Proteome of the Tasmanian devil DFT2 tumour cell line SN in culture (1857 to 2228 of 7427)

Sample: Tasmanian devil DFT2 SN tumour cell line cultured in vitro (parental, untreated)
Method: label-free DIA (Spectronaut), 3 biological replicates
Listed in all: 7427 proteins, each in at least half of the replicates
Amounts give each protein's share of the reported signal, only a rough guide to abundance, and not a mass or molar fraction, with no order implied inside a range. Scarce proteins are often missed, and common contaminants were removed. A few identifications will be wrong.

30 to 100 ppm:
A0A7N4NN40 – Rad60/SUMO-like domain-containing protein
A0A7N4P0T5 – Lysophospholipid acyltransferase 7
A0A7N4PHN6 – ER membrane protein complex subunit 10
A0A7N4PY62 – RING-type E3 ubiquitin transferase
AAMP – Anaphase-promoting complex subunit 4-like WD40 domain-containing protein [G3WVI5]
ABI2 – Abl interactor 2 [A0A7N4NXS9]
ABR – ABR activator of RhoGEF and GTPase [A0A7N4NP34]
ACAD9 – Uncharacterized protein [G3WZF2]
ACAP2 – Arf-GAP with coiled-coil, ANK repeat and PH domain-containing protein [A0A7N4NHV0]
ACOT8 – Acyl-CoA thioesterase 8 [A0A7N4PA84]
ACSS1 – Acetyl-coenzyme A synthetase [G3VNY8]
ACTA1 – Actin alpha 1, skeletal muscle [G3WM41]
ACTR10 – Actin related protein 10 [A0A7N4P0V6]
ADAM17 – ADAM metallopeptidase domain 17 [G3VVV2]
ADK – Adenosine kinase [A0A7N4PSQ6]
ADSS – Adenylosuccinate synthetase isozyme 2 [G3VCR3]
AFAP1 – Actin filament associated protein 1 [G3WI22]
AGA – Aspartylglucosaminidase [G3VWM7]
AIP – peptidylprolyl isomerase [G3VDD7]
AKT1 – RAC-alpha serine/threonine-protein kinase [G3W4L9]
ALDH16A1 – Aldehyde dehydrogenase domain-containing protein [A0A7N4P040]
ALDH1L2 – 10-formyltetrahydrofolate dehydrogenase [G3W3G4]
ALDH4A1 – Multifunctional fusion protein [A0A7N4NMA4]
AMFR – Autocrine motility factor receptor [A0A7N4V5C9]
AMPH – BAR domain-containing protein [A0A7N4PBF4]
ANK3 – Ankyrin 3 [A0A7N4PJG2]
ANO10 – Anoctamin [A0A7N4PZA1]
APEH – Acylamino-acid-releasing enzyme [A0A7N4NR73]
APPL1 – Adaptor protein, phosphotyrosine interacting with PH domain and leucine zipper 1 [A0A7N4PD33]
ARGLU1 – Arginine and glutamate rich 1 [A0A7N4PI55]
ARHGAP17 – Rho GTPase activating protein 17 [A0A7N4Q1S3]
ARHGEF40 – Rho guanine nucleotide exchange factor 40 [A0A7N4P247]
ARMC8 – Armadillo repeat-containing protein 8 [G3VYC8]
ARPP19 – cAMP regulated phosphoprotein 19 [A0A7N4NN79]
ASPH – Aspartate beta-hydroxylase [A0A7N4NMR1]
ATP5MJ – ATP synthase membrane subunit j [G3WP00]
ATP6V1E1 – ATPase H+ transporting V1 subunit E1 [A0A7N4V0U4]
BAZ1B – Bromodomain adjacent to zinc finger domain 1B [G3WS37]
BCL7C – BAF chromatin remodeling complex subunit BCL7C [G3W9Y3]
BICD2 – BICD cargo adaptor 2 [A0A7N4PV29]
BPNT1 – 3'(2'), 5'-bisphosphate nucleotidase 1 [A0A7N4UYF6]
BRD3 – Bromodomain containing 3 [G3WKL1]
BRD4 – Bromodomain containing 4 [G3W564]
C4H17orf49 – Chromatin complexes subunit BAP18 [A0A7N4NJ60]
CADM4 – Cell adhesion molecule 4 [G3VP90]
CAMK2B – calcium/calmodulin-dependent protein kinase [G3WQP9]
CCDC93 – Coiled-coil domain-containing protein 93 [G3X325]
CD109 – CD109 molecule [G3W415]
CDC42BPB – non-specific serine/threonine protein kinase [G3VWL5]
CDH19 – Cadherin domain-containing protein [G3VSS8]
CDK9 – Cyclin dependent kinase 9 [A0A7N4PHJ7]
CELF1 – CUGBP Elav-like family member 1 [G3WYQ8]
CEPT1 – Choline/ethanolamine phosphotransferase 1 [A0A7N4NG71]
CERCAM – Cerebral endothelial cell adhesion molecule [A0A7N4V7H8]
CHCHD3 – Coiled-coil-helix-coiled-coil-helix domain containing 3 [A0A7N4NPG6]
CHCHD4 – CHCH domain-containing protein [A0A7N4V7R5]
CHTOP – Chromatin target of PRMT1 [A0A7N4NIP2]
CISD2 – CDGSH iron-sulfur domain-containing protein 2 [A0A7N4PH78]
CLDND1 – Claudin domain containing 1 [A0A7N4NZX3]
CLGN – Calmegin [G3VFH7]
CLIP1 – CAP-Gly domain-containing protein [A0A7N4PW90]
CLNS1A – Methylosome subunit pICln [A0A7N4NMY7]
CLPP – ATP-dependent Clp protease proteolytic subunit [G3WAY9]
CLUH – Clustered mitochondria protein homolog [G3WKG7]
CMSS1 – Cms1 ribosomal small subunit homolog [G3W5V8]
CNOT10 – CCR4-NOT transcription complex subunit 10 [A0A7N4P9I9]
CNOT2 – NOT2/NOT3/NOT5 C-terminal domain-containing protein [G3VRB9]
CNOT3 – CCR4-NOT transcription complex subunit 3 [A0A7N4V145]
CNOT7 – poly(A)-specific ribonuclease [A0A7N4Q0Q0]
COL14A1 – Collagen type XIV alpha 1 chain [G3X1N9]
COL4A1 – Collagen type IV alpha 1 chain [G3WDT4]
COPS3 – COP9 signalosome subunit 3 [A0A7N4NHE7]
COPS5 – COP9 signalosome subunit 5 [A0A7N4NZY5]
COPS6 – COP9 signalosome complex subunit 6 [G3WE15]
CORO1A – Coronin [G3WC09]
CPSF2 – Cleavage and polyadenylation specificity factor subunit 2 [G3W9U8]
CRELD2 – protein disulfide-isomerase [A0A7N4PLH4]
CRLF3 – Fibronectin type-III domain-containing protein [A0A7N4PMP3]
CRYAB – Alpha-crystallin B chain [G3WJX1]
CTNNBL1 – Catenin beta like 1 [G3X064]
CUL1 – Cullin 1 [G3WZI9]
CUL2 – Cullin 2 [G3WYU5]
CUL4B – Cullin family profile domain-containing protein [G3WD57]
DAP3 – Small ribosomal subunit protein mS29 [A0A7N4NJ06]
DBT – Dihydrolipoamide acetyltransferase component of pyruvate dehydrogenase complex [A0A7N4NRZ0]
DERA – deoxyribose-phosphate aldolase [G3WHM0]
DERL1 – Derlin [A0A7N4PEA7]
DHPS – Deoxyhypusine synthase [A0A7N4PTL8]
DHRS7 – Dehydrogenase/reductase 7 [A0A7N4NVW2]
DIS3 – DIS3 homolog, exosome endoribonuclease and 3'-5' exoribonuclease [A0A7N4PTT5]
DNAJC7 – DnaJ heat shock protein family (Hsp40) member C7 [A0A7N4PKY9]
DNAJC8 – DnaJ heat shock protein family (Hsp40) member C8 [A0A7N4NNR9]
DNAJC9 – DnaJ heat shock protein family (Hsp40) member C9 [A0A7N4NUE5]
DNPEP – Aspartyl aminopeptidase [G3WIR3]
DPP9 – Dipeptidyl peptidase 9 [G3VWI8]
DYNLT1 – Dynein light chain Tctex-type 1 [G3W1Z8]
EFL1 – Tr-type G domain-containing protein [A0A7N4NYU4]
EHHADH – Enoyl-CoA hydratase and 3-hydroxyacyl CoA dehydrogenase [A0A7N4NQ03]
ELAVL4 – ELAV-like protein [A0A7N4PLP2]
ELMO2 – ELMO domain-containing protein [G3W7D0]
ELOA – TFIIS N-terminal domain-containing protein [G3VV89]
EMP1 – Epithelial membrane protein 1 [A0A7N4P172]
ENO2 – phosphopyruvate hydratase [A0A7N4V3Q1]
ERGIC1 – Endoplasmic reticulum-Golgi intermediate compartment protein [A0A7N4PHN7]
ERGIC3 – Endoplasmic reticulum-Golgi intermediate compartment protein [A0A7N4NIB6]
ERH – Enhancer of rudimentary homolog [A0A7N4NKD1]
ERMP1 – Endoplasmic reticulum metallopeptidase 1 [A0A7N4P150]
ERO1B – Endoplasmic reticulum oxidoreductase 1 beta [A0A7N4PHA3]
EVL – Enah/Vasp-like [A0A7N4V3J2]
EXOC2 – Exocyst complex component 2 [A0A7N4NGA0]
EXOSC1 – Exosome component 1 [A0A7N4UYX9]
EXOSC7 – Exosome component 7 [G3VKX1]
FECH – Ferrochelatase [G3X087]
FMNL2 – Formin like 2 [A0A7N4PFZ3]
FN3KRP – protein-ribulosamine 3-kinase [A0A7N4PA62]
FNTB – Protein farnesyltransferase subunit beta [A0A7N4P546]
FSD1 – Fibronectin type III and SPRY domain containing 1 [A0A7N4NGB4]
FTH1 – Ferritin [A0A7N4NV14]
FYN – Tyrosine-protein kinase [A0A7N4P2A2]
GALNS – N-acetylgalactosamine-6-sulfatase [A0A7N4PMF0]
GATAD2B – GATA zinc finger domain containing 2B [G3WBX7]
GBA1 – Glucosylceramidase [G3W179]
GDA – Guanine deaminase [G3VE28]
GET1 – Guided entry of tail-anchored proteins factor 1 [A0A7N4V698]
GFPT1 – glutamine--fructose-6-phosphate transaminase (isomerizing) [G3VIK7]
GFUS – GDP-L-fucose synthase [G3VXJ8]
GGCX – Vitamin K-dependent gamma-carboxylase [A0A7N4NRW8]
GLA – Alpha-galactosidase [G3WK18]
GMPPB – mannose-1-phosphate guanylyltransferase [A0A7N4PI13]
GNAO1 – G protein subunit alpha o1 [A0A7N4PX04]
GNL1 – CP-type G domain-containing protein [A0A7N4PYF7]
GOLGA2 – Golgin subfamily A conserved domain-containing protein [G3X344]
GOLPH3 – Golgi phosphoprotein 3 [A0A7N4NQQ2]
GPC1 – Glypican 1 [A0A7N4V7G9]
GPM6B – Glycoprotein M6B [A0A7N4PQ57]
GRN – Granulins domain-containing protein [G3WTW8]
GRSF1 – G-rich RNA sequence binding factor 1 [G3X1Y3]
HDAC6 – UBP-type domain-containing protein [A0A7N4NNC1]
HEATR1 – HEAT repeat-containing protein 1 [A0A7N4PNR4]
HSPA14 – Heat shock protein family A (Hsp70) member 14 [G3X250]
HTT – Huntingtin [G3W1T8]
ICA1L – Islet cell autoantigen 1 like [A0A7N4NVF9]
IDH3G – Isocitrate dehydrogenase [G3VDI2]
INPPL1 – Phosphatidylinositol 3,4,5-trisphosphate 5-phosphatase 2 [G3VXM3]
IPO13 – Importin-13 [G3VZC6]
IQGAP2 – IQ motif containing GTPase activating protein 2 [G3VDN5]
IRF2BPL – Interferon regulatory factor 2-binding protein 1 & 2 zinc finger domain-containing protein [A0A7N4PHE6]
ISCU – Iron-sulfur cluster assembly enzyme [A0A7N4UXC3]
ITIH3 – Inter-alpha-trypsin inhibitor heavy chain 3 [A0A7N4UYK3]
IWS1 – Interacts with SUPT6H, CTD assembly factor 1 [A0A7N4PE12]
JPT2 – Jupiter microtubule associated homolog 2 [G3WHH9]
KCTD15 – Potassium channel tetramerization domain containing 15 [A0A7N4NRD7]
KLHDC4 – Kelch domain containing 4 [G3WZJ4]
KPNA4 – Importin subunit alpha [G3WXE1]
KRR1 – KRR1 small subunit processome component [G3VF94]
LAMA4 – Laminin subunit alpha 4 [A0A7N4PQA1]
LARP7 – La-related protein 7 [G3W1W9]
LCP1 – Lymphocyte cytosolic protein 1 [G3WJN6]
LETM1 – Mitochondrial proton/calcium exchanger protein [G3W3Q6]
LGALS8 – Galectin [G3W3D8]
LIG1 – DNA ligase [G3VVY6]
LIN7C – Protein lin-7 homolog [A0A7N4P1M7]
LNPK – Endoplasmic reticulum junction formation protein lunapark [A0A7N4P3K5]
LOC100915119 – Charged multivesicular body protein 1B [G3WWW3]
LOC100919897 – LAS1 like ribosome biogenesis factor [G3VTP4]
LOC100923659 – Transmembrane protein 14C [A0A7N4NPR9]
LOC100925668 – Vacuolar protein sorting-associated protein 28 homolog [G3VZR8]
LOC100925873 – Globin family profile domain-containing protein [A0A7N4P689]
LOC100926599 – RNA binding motif protein 4B [G3W1U5]
LOC100926778 – Acyl-coenzyme A oxidase [A0A7N4PLQ8]
LOC100927035 – Protein regulator of cytokinesis 1 [G3W805]
LOC100929673 – Histone H2B [A0A7N4V0A1]
LOC100930150 – Sepiapterin reductase [A0A7N4PQ56]
LOC100930478 – hexokinase [G3W8B8]
LOC100934493 – Cytochrome c oxidase subunit 6C [G3VWL7]
LOC100935244 – Golgi apparatus membrane protein TVP23 homolog [G3VMK6]
LOC116422035 – Platelet-derived growth factor (PDGF) family profile domain-containing protein [A0A7N4PKX3]
LSG1 – Large 60S subunit nuclear export GTPase 1 [A0A7N4NQJ5]
LYAR – Ly1 antibody reactive [A0A7N4NWM7]
MAP2K3 – Mitogen-activated protein kinase kinase 3 [A0A7N4PJL7]
MAP3K20 – Mitogen-activated protein kinase kinase kinase 20 [A0A7N4PGP5]
MAP7D1 – MAP7 domain containing 1 [A0A7N4Q1R7]
MBD2 – MBD domain-containing protein [A0A7N4PPK8]
METAP1 – Methionine aminopeptidase [G3VYW4]
MIA3 – SH3 domain-containing protein [G3W2H0]
MKI67 – FHA domain-containing protein [A0A7N4PSM1]
MLIP – Muscular LMNA interacting protein [A0A7N4PGF7]
MOB1A – MOB kinase activator 1A [A0A7N4NJL4]
MON2 – Protein MON2 homolog [A0A7N4PVU1]
MOV10 – RNA helicase [G3VBE9]
MRPL11 – Mitochondrial ribosomal protein L11 [G3W6A6]
MRPL15 – Large ribosomal subunit protein uL15m [G3WK15]
MRPL19 – Large ribosomal subunit protein bL19m [A0A7N4PAQ6]
MRPL23 – Mitochondrial ribosomal protein L23 [G3VIR1]
MRPS9 – Mitochondrial ribosomal protein S9 [A0A7N4NR96]
MTA3 – Metastasis associated 1 family member 3 [A0A7N4V4X0]
MTX1 – Metaxin [G3W126]
NAA10 – N-terminal amino-acid N(alpha)-acetyltransferase NatA [A0A7N4PR93]
NCAPH – Condensin complex subunit 2 [G3X235]
NDRG4 – NDRG family member 4 [A0A7N4P7N0]
NDUFA12 – NADH dehydrogenase [ubiquinone] 1 alpha subcomplex subunit 12 [G3WK19]
NDUFB3 – NADH dehydrogenase [ubiquinone] 1 beta subcomplex subunit 3 [G3WKB3]
NDUFS8 – NADH dehydrogenase [ubiquinone] iron-sulfur protein 8, mitochondrial [A0A7N4V4G4]
NECAP2 – NECAP endocytosis associated 2 [G3VEV7]
NFIC – Nuclear factor 1 [G3W461]
NFU1 – NFU1 iron-sulfur cluster scaffold homolog, mitochondrial [A0A7N4PCW8]
NFYC – Nuclear transcription factor Y subunit gamma [A0A7N4PD03]
NOL6 – Nucleolar protein 6 [A0A7N4P5F4]
NSA2 – Ribosome biogenesis protein NSA2 homolog [G3WZG1]
NUP58 – Nucleoporin 58 [G3WKH5]
NUP88 – Nucleoporin 88 [G3VEV3]
NXF1 – Nuclear RNA export factor 1 [G3VW16]
OSBPL2 – Oxysterol-binding protein [A0A7N4PUJ1]
OSGEP – N(6)-L-threonylcarbamoyladenine synthase [A0A7N4NLM5]
OSTF1 – Osteoclast stimulating factor 1 [A0A7N4PA15]
PALM2AKAP2 – A-kinase anchor protein 2 C-terminal domain-containing protein [A0A7N4PRI0]
PARP12 – Poly(ADP-ribose) polymerase family member 12 [G3WM53]
PBDC1 – Polysaccharide biosynthesis domain-containing protein [G3X073]
PCBP4 – Poly(rC) binding protein 4 [A0A7N4P6A1]
PCCB – Propionyl-CoA carboxylase subunit beta [G3VIF8]
PCDH1 – Protocadherin 1 [A0A7N4UWY5]
PCMT1 – Protein-L-isoaspartate O-methyltransferase [A0A7N4PA06]
PDCD6IP – BRO1 domain-containing protein [G3VD27]
PDE12 – Phosphodiesterase 12 [A0A7N4NMJ1]
PDLIM5 – PDZ and LIM domain 5 [G3WKW2]
PDPR – Pyruvate dehydrogenase phosphatase regulatory subunit [G3VV09]
PFDN1 – Prefoldin subunit 1 [A0A7N4NMZ0]
PFDN4 – Prefoldin subunit 4 [A0A7N4NNE9]
PGAM5 – PGAM family member 5, mitochondrial serine/threonine protein phosphatase [G3W978]
PGRMC1 – Cytochrome b5 heme-binding domain-containing protein [A0A7N4P2U9]
PHLDB1 – Pleckstrin homology like domain family B member 1 [A0A7N4V3Y7]
PHRF1 – PHD and ring finger domains 1 [G3VP21]
PI4K2A – Phosphatidylinositol 4-kinase type 2 [G3X0S2]
PICALM – Phosphatidylinositol binding clathrin assembly protein [A0A7N4NW90]
PIGS – Phosphatidylinositol glycan anchor biosynthesis class S [G3WLL1]
PITRM1 – Pitrilysin metalloproteinase 1 [A0A7N4P7M2]
PLAA – Phospholipase A2 activating protein [A0A7N4PQ43]
PLCG1 – 1-phosphatidylinositol 4,5-bisphosphate phosphodiesterase gamma [G3WZP2]
PMM2 – Phosphomannomutase [A0A7N4UYD9]
PNN – Pinin [A0A7N4V1J4]
POFUT2 – GDP-fucose protein O-fucosyltransferase 2 [G3VTE0]
POLA1 – DNA polymerase [A0A7N4NSE6]
POLDIP2 – DNA polymerase delta interacting protein 2 [A0A7N4NJB4]
PPFIBP1 – SAM domain-containing protein [G3VGY2]
PPM1A – protein-serine/threonine phosphatase [A0A7N4P4U6]
PPM1B – protein-serine/threonine phosphatase [A0A7N4P668]
PPP2R1B – Protein phosphatase 2 scaffold subunit Abeta [A0A7N4PLI9]
PPP4R1 – Protein phosphatase 4 regulatory subunit 1 [A0A7N4V0C7]
PPP4R3B – Serine/threonine-protein phosphatase 4 regulatory subunit 3-like central domain-containing protein [G3WMW9]
PPP5C – Serine/threonine-protein phosphatase [G3VLF4]
PPP6R2 – Protein phosphatase 6 regulatory subunit 2 [G3WCL4]
PPT1 – Palmitoyl-protein thioesterase 1 [A0A7N4PAQ8]
PPWD1 – Peptidylprolyl isomerase domain and WD repeat containing 1 [G3WEL8]
PRKAR2A – Protein kinase cAMP-dependent type II regulatory subunit alpha [A0A7N4NNT4]
PRPSAP2 – Ribose-phosphate pyrophosphokinase N-terminal domain-containing protein [A0A7N4PHM2]
PRRC2A – Proline rich coiled-coil 2A [A0A7N4PZK8]
PSMG1 – Proteasome assembly chaperone 1 [G3W230]
PSMG2 – Proteasome assembly chaperone 2 [A0A7N4V3P4]
PTBP2 – Polypyrimidine tract binding protein 2 [G3WUI8]
PTPN11 – Tyrosine-protein phosphatase non-receptor type [A0A7N4NKH1]
PUM2 – Pumilio RNA binding family member 2 [A0A7N4NGU4]
PYM1 – PYM homolog 1, exon junction complex associated factor [A0A7N4PWJ8]
RAD50 – Zinc-hook domain-containing protein [G3WB07]
RAE1 – Ribonucleic acid export 1 [A0A7N4PPG5]
RASA3 – RAS p21 protein activator 3 [G3WCN5]
RBM15 – RNA binding motif protein 15 [A0A7N4PLW9]
RBM17 – Splicing factor 45 [G3WGR4]
RBM23 – RNA binding motif protein 23 [G3WIA4]
RFC2 – Replication factor C subunit 2 [G3VPR3]
RFC3 – Replication factor C subunit 3 [G3WHH4]
RHEB – Ras homolog, mTORC1 binding [A0A7N4NHK2]
RIC8B – Synembryn [G3WKC9]
RNF13 – RING-type E3 ubiquitin transferase [A0A7N4P5Y2]
RNGTT – mRNA-capping enzyme [A0A7N4NH18]
ROMO1 – Reactive oxygen species modulator 1 [A0A7N4NH59]
RPF2 – Ribosome production factor 2 homolog [G3VH44]
RPRD1A – Regulation of nuclear pre-mRNA domain-containing protein [A0A7N4PDN0]
RPS6KB1 – Ribosomal protein S6 kinase [A0A7N4PZ99]
RRP1 – Ribosomal RNA processing 1B [G3W9A9]
RRP9 – Ribosomal RNA processing 9, U3 small nucleolar RNA binding protein [A0A7N4NMH3]
RWDD1 – RWD domain containing 1 [A0A7N4PQS9]
S100A16 – Protein S100 [A0A7N4NYJ5]
SARS2 – serine--tRNA ligase [A0A7N4NFM2]
SCAMP3 – Secretory carrier-associated membrane protein [A0A7N4P604]
SCPEP1 – Carboxypeptidase [A0A7N4P6I3]
SCRN1 – Secernin 1 [A0A7N4V0C9]
SEC11C – Signal peptidase complex catalytic subunit SEC11 [A0A7N4V224]
SEC23B – Protein transport protein SEC23 [A0A7N4PPN4]
SEC24A – SEC24 homolog A, COPII coat complex component [G3WPN2]
SELENOT – Selenoprotein T [G3X2F7]
SEMA3B – Semaphorin 3B [A0A7N4NZ77]
SH3BGRL3 – SH3 domain binding glutamate rich protein like 3 [A0A7N4PE11]
SH3KBP1 – SH3 domain containing kinase binding protein 1 [A0A7N4NJ12]
SHCBP1 – Right handed beta helix domain-containing protein [A0A7N4PY77]
SIGMAR1 – Sigma non-opioid intracellular receptor 1 [A0A7N4P3P6]
SIN3B – SIN3 transcription regulator family member B [G3VPS8]
SKIC8 – WD repeat domain 61 [G3WZM2]
SLC1A5 – Amino acid transporter [A0A7N4NQX4]
SLC27A1 – Solute carrier family 27 member 1 [G3WEK3]
SLC9A3 – Sodium/hydrogen exchanger [A0A7N4PVD3]
SLC9A3R2 – Na(+)/H(+) exchange regulatory cofactor NHE-RF [A0A7N4P3T1]
SLFN11 – Schlafen AlbA-2 domain-containing protein [A0A7N4NM05]
SMAD2 – Mothers against decapentaplegic homolog [A0A7N4PQE7]
SMARCC2 – SWI/SNF related, matrix associated, actin dependent regulator of chromatin subfamily c member 2 [G3VND1]
SMARCD1 – SWI/SNF related, matrix associated, actin dependent regulator of chromatin, subfamily d, member 1 [A0A7N4NQ84]
SMIM20 – Small integral membrane protein 20 [A0A7N4V5I6]
SNAP23 – Synaptosomal-associated protein [A0A7N4NHV7]
SNRPB2 – Small nuclear ribonucleoprotein polypeptide B2 [A0A7N4NY29]
SNX18 – Sorting nexin 18 [A0A7N4NY36]
SORCS1 – Sortilin related VPS10 domain containing receptor 1 [G3X2N9]
SORD – Sorbitol dehydrogenase [G3WYA8]
SPCS1 – Signal peptidase complex subunit 1 [A0A7N4PV24]
SRRM1 – Serine and arginine repetitive matrix 1 [A0A7N4PNV4]
STRN – Striatin [G3WHL8]
STX6 – Syntaxin 6 [G3W343]
STXBP1 – Syntaxin binding protein 1 [G3X0W3]
SUN1 – Sad1 and UNC84 domain containing 1 [A0A7N4V2Z0]
SUPT6H – Transcription elongation factor spt6 [G3WNE4]
SYVN1 – RING-type domain-containing protein [A0A7N4PKA4]
TBC1D19 – TBC1 domain family member 19 [G3W831]
TBCC – Tubulin folding cofactor C [A0A7N4PPB0]
TBCD – Tubulin-specific chaperone D [A0A7N4NU92]
THG1L – Probable tRNA(His) guanylyltransferase [G3WWW9]
TM4SF1 – Transmembrane 4 L six family member 1 [G5EA68]
TMED1 – GOLD domain-containing protein [A0A7N4P095]
TMEM106B – Transmembrane protein 106B [G3WM70]
TMEM109 – Transmembrane protein 109 [A0A7N4PJU9]
TMEM167A – Protein kish [A0A7N4NUE7]
TMX2 – Thioredoxin-related transmembrane protein 2 [G3WT70]
TMX4 – Thioredoxin domain-containing protein [A0A7N4P8A5]
TNS1 – Tensin 1 [A0A7N4PP42]
TRABD – TraB domain containing [G3W3V8]
TRAPPC4 – Trafficking protein particle complex subunit [G3WA41]
TRIOBP – PH domain-containing protein [A0A7N4P3N3]
TRIP12 – E3 ubiquitin-protein ligase [A0A7N4NIF8]
TRMT1 – tRNA methyltransferase 1 [A0A7N4P2X1]
TRMT2A – tRNA (uracil(54)-C(5))-methyltransferase [A0A7N4PTA4]
TRNT1 – tRNA nucleotidyl transferase 1 [G3X3N2]
TSR1 – TSR1 ribosome maturation factor [A0A7N4NV67]
TXNDC9 – Thioredoxin domain containing 9 [A0A7N4NWT2]
UAP1 – UDP-N-acetylglucosamine pyrophosphorylase 1 [G3WHF5]
UBA3 – NEDD8-activating enzyme E1 catalytic subunit [G3WUU3]
UBA6 – Ubiquitin like modifier activating enzyme 6 [G3W225]
UBAP2 – UBA domain-containing protein [G3VS76]
UIMC1 – BRCA1-A complex subunit RAP80 [G3WAW8]
URB1 – URB1 ribosome biogenesis homolog [G3VRT8]
USP4 – Ubiquitin carboxyl-terminal hydrolase [G3WTX4]
USP47 – Ubiquitin carboxyl-terminal hydrolase 47 [G3WI37]
UTP4 – UTP4 small subunit processome component [G3WHE4]
VAC14 – Protein VAC14 homolog [G3VUI0]
VPS11 – Vacuolar protein sorting-associated protein 11 homolog [G3W8P1]
VPS16 – Vacuolar protein sorting-associated protein 16 homolog [A0A7N4PPA3]
VPS36 – Vacuolar protein-sorting-associated protein 36 [A0A7N4PUD8]
VTA1 – Vesicle trafficking 1 [A0A7N4NSN5]
WASHC4 – WASH complex subunit 4 [G3W5X6]
WASHC5 – WASH complex subunit 5 [G3VVD8]
WBP2 – WW domain binding protein 2 [G3WZG3]
WDR18 – WD repeat-containing protein 18 [G3VIY2]
WDR3 – WD repeat domain 3 [G3VRX1]
WDR77 – WD repeat domain 77 [A0A7N4V4V3]
WDR82 – Anaphase-promoting complex subunit 4 WD40 domain-containing protein [A0A7N4V5K4]
WRNIP1 – UBZ4-type domain-containing protein [A0A7N4PBB2]
XPO5 – Exportin 5 [A0A7N4V720]
XPOT – Exportin-T [G3VVS2]
XRCC6 – X-ray repair cross complementing 6 [G3WB04]
YLPM1 – YLP motif containing 1 [A0A7N4P9D0]
YME1L1 – AAA+ ATPase domain-containing protein [A0A7N4P4F7]
YY1 – YY1 transcription factor [G3WPK5]
ZBTB8OS – Protein archease [G3WB67]
ZCCHC8 – Zinc finger CCHC domain-containing protein 8 [A0A7N4NIV2]
ZFR – Zinc finger RNA binding protein [A0A7N4NRK6]
ZW10 – Zw10 kinetochore protein [G3WIT0]